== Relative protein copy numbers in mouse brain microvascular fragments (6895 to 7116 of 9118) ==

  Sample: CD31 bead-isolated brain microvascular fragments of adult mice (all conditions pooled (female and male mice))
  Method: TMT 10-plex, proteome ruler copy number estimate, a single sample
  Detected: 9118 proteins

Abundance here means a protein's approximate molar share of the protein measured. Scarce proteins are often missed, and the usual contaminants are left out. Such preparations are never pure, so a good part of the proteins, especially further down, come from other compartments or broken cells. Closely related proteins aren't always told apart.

Rank,Gene,Name,Share (ppm),Usual location
6895,Jak2,Tyrosine-protein kinase JAK2,2.6,endomembrane system and cytoplasm
6896,Exoc3l1,Exocyst complex component 3-like protein,2.6,cytoplasmic vesicle and secretory vesicle
6897,Def8,Differentially expressed in FDCP 8,2.6,
6898,Trim27,Zinc finger protein RFP,2.6,nucleus and cytoplasm
6899,Gprasp2,G-protein coupled receptor-associated sorting protein 2,2.6,
6900,Riok1,Serine/threonine-protein kinase RIO1,2.6,cytoplasm and cytosol
6901,Mdm1,transformed mouse 3T3 cell double minute 1,2.6,
6902,Ankh,Mineralization regulator ANKH,2.6,cell membrane
6903,Snx33,Sorting nexin-33,2.6,cytoplasm and cytosol
6904,Mettl2,tRNA N(3)-cytidine methyltransferase METTL2,2.6,cytoplasm
6905,Cpeb4,cytoplasmic polyadenylation element binding protein 4,2.6,
6906,Txndc15,Thioredoxin domain-containing protein 15,2.6,cell projection and cilium membrane
6907,Tmcc1,transmembrane and coiled coil domains 1,2.6,
6908,Bud13,BUD13 homolog,2.6,nucleus
6909,Ecm2,Extracellular matrix protein 2,2.6,secreted and extracellular space
6910,Baalc,Brain and acute leukemia cytoplasmic protein,2.6,cytoplasm and synapse
6911,Tia1,cytotoxic granule-associated RNA binding protein 1,2.6,
6912,Ndnf,Protein NDNF,2.6,secreted
6913,Bsn,Protein bassoon,2.6,cytoplasm and presynaptic active zone
6914,Sema3g,Semaphorin-3G,2.6,secreted
6915,Cers1,Ceramide synthase 1,2.6,endoplasmic reticulum
6916,Cnot4,CCR4-NOT transcription complex subunit 4,2.6,cytoplasm and nucleus
6917,Tnfrsf19,Tumor necrosis factor receptor superfamily member 19,2.6,cell membrane and secreted
6918,Chd1,Chromodomain-helicase-DNA-binding protein 1,2.6,nucleus and cytoplasm
6919,Fbxo11,F-box only protein 11,2.6,nucleus and chromosome
6920,Foxo1,Forkhead box protein O1,2.6,cytoplasm and nucleus
6921,Nadk2,"NAD kinase 2, mitochondrial",2.6,mitochondrion
6922,Vangl2,Vang-like protein 2,2.6,cell membrane
6923,Rgl1,"ral guanine nucleotide dissociation stimulator,-like 1",2.6,
6924,Adarb1,Double-stranded RNA-specific editase 1,2.6,nucleus and nucleolus
6925,Noc3l,Nucleolar complex protein 3 homolog,2.6,nucleus and nucleolus
6926,Tmc6,transmembrane channel-like gene family 6,2.6,
6927,Dennd5b,DENN domain-containing protein 5B,2.6,membrane
6928,Slc4a7,"solute carrier family 4, sodium bicarbonate cotransporter, member 7",2.6,
6929,Tle5,TLE family member 5,2.6,nucleus
6930,Msto1,"misato 1, mitochondrial distribution and morphology regulator",2.6,
6931,Elovl7,Very long chain fatty acid elongase 7,2.6,endoplasmic reticulum
6932,Sap130,Sin3A associated protein,2.6,
6933,Zeb2,zinc finger E-box binding homeobox 2,2.6,
6934,Zbtb2,zinc finger and BTB domain containing 2,2.6,
6935,Med28,Mediator of RNA polymerase II transcription subunit 28,2.6,nucleus and cytoplasm
6936,Lipo3,"lipase, member O3",2.6,
6937,Rnf169,E3 ubiquitin-protein ligase RNF169,2.5,chromosome and nucleus
6938,Agap2,"Arf-GAP with GTPase, ANK repeat and PH domain-containing protein 2",2.5,cytoplasm and nucleus
6939,Esf1,ESF1 homolog,2.5,nucleus and nucleolus
6940,Bbs9,Protein PTHB1,2.5,cell projection and cilium membrane
6941,Gca,Grancalcin,2.5,cytoplasm and cytoplasmic granule membrane
6942,Apc,"APC, WNT signaling pathway regulator",2.5,
6943,Mxra8,Matrix remodeling-associated protein 8,2.5,cell membrane and cell junction
6944,Clcn5,H(+)/Cl(-) exchange transporter 5,2.5,Golgi and endosome membrane
6945,Wwp2,NEDD4-like E3 ubiquitin-protein ligase WWP2,2.5,nucleus
6946,Mttp,Microsomal triglyceride transfer protein large subunit,2.5,endoplasmic reticulum and Golgi
6947,Fat1,FAT atypical cadherin 1,2.5,
6948,Scyl3,Protein-associating with the carboxyl-terminal domain of ezrin,2.5,cytoplasm and Golgi
6949,Zzef1,"zinc finger, ZZ-type with EF hand domain 1",2.5,
6950,Mafg,Transcription factor MafG,2.5,nucleus
6951,Lsm14b,Protein LSM14 homolog B,2.5,cytoplasm and cytoplasmic ribonucleoprotein granule
6952,Gemin4,gem nuclear organelle associated protein 4,2.5,
6953,Smyd4,Protein-lysine N-methyltransferase SMYD4,2.5,nucleus and cytoplasm
6954,Usp8,Ubiquitin carboxyl-terminal hydrolase 8,2.5,cytoplasm and nucleus
6955,Dnajc28,DnaJ homolog subfamily C member 28,2.5,
6956,Kpna2,Importin subunit alpha-1,2.5,cytoplasm and nucleus
6957,Shq1,Protein SHQ1 homolog,2.5,cytoplasm and cytosol
6958,Rpusd4,"Pseudouridylate synthase RPUSD4, mitochondrial",2.5,mitochondrion and nucleus
6959,Dyrk1b,Dual specificity tyrosine-phosphorylation-regulated kinase 1B,2.5,nucleus and nucleolus
6960,Mtf2,Metal-response element-binding transcription factor 2,2.5,nucleus
6961,Fsaf1,40S small subunit processome assembly factor 1,2.5,chromosome and nucleus
6962,Alkbh7,"Alpha-ketoglutarate-dependent dioxygenase alkB homolog 7, mitochondrial",2.5,mitochondrion
6963,Bdh2,Dehydrogenase/reductase SDR family member 6,2.5,cytoplasm
6964,Foxk2,Forkhead box protein K2,2.5,nucleus and cytoplasm
6965,Otub2,Ubiquitin thioesterase OTUB2,2.5,
6966,Atg14,Beclin 1-associated autophagy-related key regulator,2.5,cytoplasm and endoplasmic reticulum
6967,Arhgap35,Rho GTPase-activating protein 35,2.5,cytoplasm and cytoskeleton
6968,Tmem98,Transmembrane protein 98,2.5,endoplasmic reticulum and cell membrane
6969,Bbs2,BBSome complex member BBS2,2.5,cell projection and cilium membrane
6970,Csnk1e,Casein kinase I isoform epsilon,2.5,cytoplasm and nucleus
6971,Dkc1,"dyskeratosis congenita 1, dyskerin",2.5,
6972,Thap12,52 kDa repressor of the inhibitor of the protein kinase,2.5,
6973,Znf24,Zinc finger protein 24,2.5,nucleus
6974,Nkapd1,NKAP domain containing 1,2.5,
6975,Pgam2,Phosphoglycerate mutase 2,2.5,
6976,Tmem97,Sigma intracellular receptor 2,2.5,rough endoplasmic reticulum membrane and nucleus
6977,Parp16,"poly (ADP-ribose) polymerase family, member 16",2.5,
6978,Ift56,Intraflagellar transport protein 56,2.5,cell projection and cilium
6979,Nmnat1,Nicotinamide/nicotinic acid mononucleotide adenylyltransferase 1,2.5,nucleus and cytoplasm
6980,Maml1,mastermind like transcriptional coactivator 1,2.5,
6981,Arid2,AT-rich interactive domain-containing protein 2,2.5,nucleus
6982,Abca2,"ATP-binding cassette, sub-family A (ABC1), member 2",2.5,
6983,Slx4,Structure-specific endonuclease subunit SLX4,2.5,nucleus
6984,Map3k20,Mitogen-activated protein kinase kinase kinase 20,2.5,cytoplasm and nucleus
6985,Mgrn1,E3 ubiquitin-protein ligase MGRN1,2.5,early endosome and cytoplasm
6986,Dmwd,Dystrophia myotonica WD repeat-containing protein,2.5,cytoplasm and nucleus
6987,Smpd1,Sphingomyelin phosphodiesterase,2.5,lysosome and lipid droplet
6988,Ccnd3,G1/S-specific cyclin-D3,2.5,nucleus and cytoplasm
6989,Hvcn1,Voltage-gated hydrogen channel 1,2.5,cell membrane and apical cell membrane
6990,Wdr3,WD repeat-containing protein 3,2.5,nucleus and nucleolus
6991,Pitpnm3,Membrane-associated phosphatidylinositol transfer protein 3,2.5,endomembrane system
6992,Homer1,Homer protein homolog 1,2.5,cytoplasm and postsynaptic density
6993,Mto1,mitochondrial tRNA translation optimization 1,2.5,
6994,Hps5,"HPS5, biogenesis of lysosomal organelles complex 2 subunit 2",2.5,
6995,Map3k5,mitogen-activated protein kinase kinase kinase 5,2.5,
6996,Acacb,Acetyl-CoA carboxylase 2,2.5,mitochondrion
6997,Ascc2,Activating signal cointegrator 1 complex subunit 2,2.5,nucleus
6998,Vkorc1l1,Vitamin K epoxide reductase complex subunit 1-like protein 1,2.5,endoplasmic reticulum
6999,Pycr1,pyrroline-5-carboxylate reductase 1,2.5,
7000,Asah2,N-acylsphingosine amidohydrolase 2,2.5,
7001,Heca,"hdc homolog, cell cycle regulator",2.5,
7002,Pcdhga7,"protocadherin gamma subfamily A, 7",2.5,
7003,Ccdc85a,Coiled-coil domain-containing protein 85A,2.5,cell junction and adherens junction
7004,Asphd2,Aspartate beta-hydroxylase domain-containing protein 2,2.5,membrane
7005,Tfdp1,Transcription factor Dp-1,2.5,nucleus and cytoplasm
7006,Zfyve27,Protrudin,2.5,recycling endosome membrane and endoplasmic reticulum
7007,Bms1,"BMS1, ribosome biogenesis factor",2.4,
7008,Rbfa,"Putative ribosome-binding factor A, mitochondrial",2.4,mitochondrion
7009,Riok3,Serine/threonine-protein kinase RIO3,2.4,cytoplasm
7010,Slc37a2,Glucose-6-phosphate exchanger SLC37A2,2.4,endoplasmic reticulum
7011,Sh3pxd2a,SH3 and PX domain-containing protein 2A,2.4,cytoplasm and cell projection
7012,Bbs5,Bardet-Biedl syndrome 5 (human),2.4,
7013,R3hcc1l,Coiled-coil domain-containing protein R3HCC1L,2.4,
7014,Fuom,fucose mutarotase,2.4,
7015,Med14,Mediator of RNA polymerase II transcription subunit 14,2.4,nucleus
7016,Clec10a,"C-type lectin domain family 10, member A",2.4,
7017,Lrrc1,Leucine-rich repeat-containing protein 1,2.4,cytoplasm and membrane
7018,Ckmt2,"Creatine kinase S-type, mitochondrial",2.4,mitochondrion
7019,Cnbp,CCHC-type zinc finger nucleic acid binding protein,2.4,nucleus and cytoplasm
7020,Abcc1,Multidrug resistance-associated protein 1,2.4,cell membrane and basolateral cell membrane
7021,Cybb,NADPH oxidase 2,2.4,cell membrane
7022,Irak3,Interleukin-1 receptor-associated kinase 3,2.4,cytoplasm and nucleus
7023,Fndc3b,fibronectin type III domain containing 3B,2.4,
7024,Fmnl2,formin-like 2,2.4,
7025,Tcf4,transcription factor 4,2.4,
7026,Spock1,"sparc/osteonectin, cwcv and kazal-like domains proteoglycan 1",2.4,
7027,Pcdh10,protocadherin 10,2.4,
7028,Slc5a3,Sodium/myo-inositol cotransporter,2.4,apical cell membrane and basolateral cell membrane
7029,Dgkg,"diacylglycerol kinase, gamma",2.4,
7030,Pias3,E3 SUMO-protein ligase PIAS3,2.4,cytoplasm and nucleus
7031,Dgkd,Diacylglycerol kinase delta,2.4,cell membrane and membrane
7032,Dxo,decapping exoribonuclease,2.4,
7033,Igfals,"insulin-like growth factor binding protein, acid labile subunit",2.4,
7034,Eepd1,Endonuclease/exonuclease/phosphatase family domain-containing protein 1,2.4,
7035,Dnajc6,Auxilin,2.4,cytoplasmic vesicle and clathrin-coated vesicle
7036,4930453N24Rik,Uncharacterized protein C3orf38 homolog,2.4,
7037,Rnf25,ring finger protein 25,2.4,
7038,Scaf1,"Splicing factor, arginine/serine-rich 19",2.4,nucleus
7039,Slc7a11,Cystine/glutamate transporter,2.4,cell membrane and cell projection
7040,Ksr1,Kinase suppressor of Ras 1,2.4,cytoplasm and membrane
7041,Qser1,Glutamine and serine-rich protein 1,2.4,chromosome
7042,Fbxo21,F-box only protein 21,2.4,
7043,Osbpl10,oxysterol binding protein-like 10,2.4,
7044,Map3k4,Mitogen-activated protein kinase kinase kinase 4,2.4,cytoplasm and perinuclear region
7045,Sgpp1,Sphingosine-1-phosphate phosphatase 1,2.4,endoplasmic reticulum and cell membrane
7046,Atf7,activating transcription factor 7,2.4,
7047,Trp53bp2,transformation related protein 53 binding protein 2,2.4,
7048,Smad1,Mothers against decapentaplegic homolog 1,2.4,cytoplasm and nucleus
7049,Sez6l2,Seizure 6-like protein 2,2.4,cell membrane and endoplasmic reticulum
7050,Gigyf1,GRB10-interacting GYF protein 1,2.4,
7051,Itsn1,Intersectin-1,2.4,endomembrane system and synapse
7052,Fchsd1,F-BAR and double SH3 domains protein 1,2.4,cytoplasm and perikaryon
7053,Enpp3,Ectonucleotide pyrophosphatase/phosphodiesterase family member 3,2.4,cell membrane and apical cell membrane
7054,Ppp1r13b,Apoptosis-stimulating of p53 protein 1,2.4,cytoplasm and nucleus
7055,Nob1,RNA-binding protein NOB1,2.4,nucleus
7056,Ifit3,Interferon-induced protein with tetratricopeptide repeats 3,2.4,cytoplasm and mitochondrion
7057,Ctnnd1,"catenin (cadherin associated protein), delta 1",2.4,
7058,Pde7a,"High affinity 3',5'-cyclic-AMP phosphodiesterase 7A",2.4,cytoplasm and cytosol
7059,Frk,Tyrosine-protein kinase FRK,2.4,cytoplasm and nucleus
7060,Rps6kc1,ribosomal protein S6 kinase polypeptide 1,2.4,
7061,Adgra2,Adhesion G protein-coupled receptor A2,2.4,cell membrane and cell projection
7062,Ptpru,Receptor-type tyrosine-protein phosphatase U,2.4,cell junction and cell membrane
7063,Mapre3,Microtubule-associated protein RP/EB family member 3,2.4,cytoplasm and cytoskeleton
7064,Gm7694,predicted gene 7694,2.4,
7065,Paxip1,PAX-interacting protein 1,2.4,nucleus and chromosome
7066,Ppp1r10,Serine/threonine-protein phosphatase 1 regulatory subunit 10,2.4,nucleus and chromosome
7067,Atg4c,Cysteine protease ATG4C,2.4,cytoplasm
7068,Mpnd,MPN domain containing,2.4,
7069,Sumf2,Inactive C-alpha-formylglycine-generating enzyme 2,2.4,endoplasmic reticulum
7070,Thbs1,thrombospondin 1,2.4,
7071,Stambpl1,AMSH-like protease,2.4,
7072,Tpst1,Protein-tyrosine sulfotransferase 1,2.3,Golgi
7073,Vcan,versican,2.3,
7074,Kansl3,KAT8 regulatory NSL complex subunit 3,2.3,nucleus and mitochondrion
7075,Arhgef5,Rho guanine nucleotide exchange factor 5,2.3,nucleus and cytoplasm
7076,Abcg1,ATP-binding cassette sub-family G member 1,2.3,endoplasmic reticulum and Golgi
7077,Gpn3,GPN-loop GTPase 3,2.3,
7078,Sumf1,Formylglycine-generating enzyme,2.3,endoplasmic reticulum
7079,Naf1,nuclear assembly factor 1 ribonucleoprotein,2.3,
7080,Nsmaf,Protein FAN,2.3,
7081,Aga,aspartylglucosaminidase,2.3,
7082,Axl,AXL receptor tyrosine kinase,2.3,
7083,Smc1b,Structural maintenance of chromosomes protein 1B,2.3,nucleus and chromosome
7084,Ifrd1,interferon-related developmental regulator 1,2.3,
7085,Phf11,PHD finger protein 11,2.3,nucleus
7086,Wdr75,WD repeat-containing protein 75,2.3,nucleus and nucleolus
7087,Habp4,hyaluronic acid binding protein 4,2.3,
7088,Gabbr2,Gamma-aminobutyric acid type B receptor subunit 2,2.3,cell membrane and postsynaptic cell membrane
7089,Nop14,Nucleolar protein 14,2.3,nucleus and nucleolus
7090,Lix1l,Lix1-like,2.3,
7091,Phf1,PHD finger protein 1,2.3,
7092,Yju2b,Probable splicing factor YJU2B,2.3,nucleus
7093,Rccd1,RCC1 domain-containing protein 1,2.3,chromosome
7094,Ttc12,Tetratricopeptide repeat protein 12,2.3,cytoplasm
7095,Nol6,Nucleolar protein 6,2.3,nucleus and nucleolus
7096,BC004004,cDNA sequence BC004004,2.3,
7097,Actr8,Actin-related protein 8,2.3,nucleus and chromosome
7098,Zfx,Zinc finger X-chromosomal protein,2.3,nucleus
7099,Zkscan3,zinc finger with KRAB and SCAN domains 3,2.3,
7100,Mterf3,"Transcription termination factor 3, mitochondrial",2.3,mitochondrion
7101,Rspry1,RING finger and SPRY domain-containing protein 1,2.3,secreted
7102,Gtf2a1,Transcription initiation factor IIA subunit 1,2.3,nucleus
7103,Kcnma1,"potassium large conductance calcium-activated channel, subfamily M, alpha member 1",2.3,
7104,Stk26,serine/threonine kinase 26,2.3,
7105,Cyp4f15,"cytochrome P450, family 4, subfamily f, polypeptide 15",2.3,
7106,Rsbn1,Lysine-specific demethylase 9,2.3,nucleus
7107,Mansc1,MANSC domain-containing protein 1,2.3,membrane
7108,Tshz1,teashirt zinc finger family member 1,2.3,
7109,Ift27,intraflagellar transport 27,2.3,
7110,Gal3st4,galactose-3-O-sulfotransferase 4,2.3,
7111,Tbc1d9,TBC1 domain family member 9,2.3,
7112,Rbm34,RNA binding motif protein 34,2.3,
7113,Mcm3ap,Germinal-center associated nuclear protein,2.3,cytoplasm and nucleus
7114,Lpar4,Lysophosphatidic acid receptor 4,2.3,cell membrane
7115,Phaf1,Phagosome assembly factor 1,2.3,cytoplasm and preautophagosomal structure
7116,Mrpl9,Large ribosomal subunit protein bL9m,2.3,mitochondrion